# Homo sapiens MMP11 (Stromelysin-3)

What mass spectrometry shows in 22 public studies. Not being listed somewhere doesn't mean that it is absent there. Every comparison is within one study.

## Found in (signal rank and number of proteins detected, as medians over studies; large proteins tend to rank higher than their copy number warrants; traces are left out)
  breast	rank 2900 of 5900 (1 study)
  bile duct	rank 2700 of 4600 (1 study)
  pancreatic tumor	rank 3700 of 8200 (2 studies, 2600 to 4700)
  pancreatic stroma	rank 3000 of 5300 (1 study)
  stem cell-derived islets	rank 3100 of 4700 (1 study)
  liver metastasis	rank 3800 of 7000 (1 study)
  metastatic pancreatic ductal adenocarcinoma tumor	rank 4100 of 7000 (1 study)
  breast tumor	rank 4100 of 6700 (1 study)
  exocrine pancreas parenchyma	rank 3900 of 5900 (1 study)

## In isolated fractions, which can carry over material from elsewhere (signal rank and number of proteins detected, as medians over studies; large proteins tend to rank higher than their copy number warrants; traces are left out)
  iPSC-derived astrocytes, culture medium	rank 440 of 3100 (1 study)
  MIA PaCa-2 cells, culture medium	rank 320 of 1100 (1 study)
  colorectal cancer organoids, culture medium	rank 600 of 3700 (1 study)

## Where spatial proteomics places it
  nucleus (UniProt gives secreted and extracellular space)	NCI-H727 cells

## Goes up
  microsatellite stable colorectal cancer vs healthy colon [newly synthesized secreted proteins in culture medium of patient-derived colon organoids]: 10× (n=3)
  10 mM FAC vs untreated [human Huh7 hepatoma cells]: quantified only in 10 mM FAC (n=4)
  10 mM FAC with copper vs untreated [human Huh7 hepatoma cells]: quantified only in 10 mM Cu-FAC (n=4)
  day 60 vs day 5 of maturation, wild type [human iPSC-derived cardiomyocytes]: quantified only in WT day 60 flat (n=3)
  day 60 vs day 5 of maturation, cTnC D65A mutant [human iPSC-derived cardiomyocytes]: quantified only in D65A day 60 flat (n=3)
  TGF-β1 (24 h) vs untreated [culture medium of human kidney PDGFRβ+ mesenchymal cells]: 1.6× (n=3)
  TGF-β1 (48 h) vs untreated [culture medium of human kidney PDGFRβ+ mesenchymal cells]: 2.1× (n=3)
  TGF-β1 (72 h) vs untreated [culture medium of human kidney PDGFRβ+ mesenchymal cells]: 2.3× (n=3)
  TGF-β1 (96 h) vs untreated [culture medium of human kidney PDGFRβ+ mesenchymal cells]: 2× (n=3)
  TGFb1 (20 ng/ml, 5 h) vs untreated, both with control siRNA [conditioned medium of immortalized Duchenne muscular dystrophy human myotubes]: 4.3× (n=3)
  differentiated vs undifferentiated, wild type [human SH-SY5Y neuroblastoma cells]: quantified only in Diff WT (n=3)

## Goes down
  reconditioning with whole blood vs decellularized [tissue-engineered human veins]: 1.4× (n=15)

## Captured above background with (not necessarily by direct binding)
  biotinylated glycoproteins vs non-biotinylated background, TECPR2 mutant cells [culture medium of human 293T cells]: 5.1× (n=4)

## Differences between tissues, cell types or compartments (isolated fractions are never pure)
  exomeres vs extracellular vesicle pellet, 2D culture [conditioned medium of human DiFi colorectal cancer cells]: 7× lower (n=3)
  supermeres vs extracellular vesicle pellet, 2D culture [conditioned medium of human DiFi colorectal cancer cells]: quantified only in EV pellet 2D (n=3)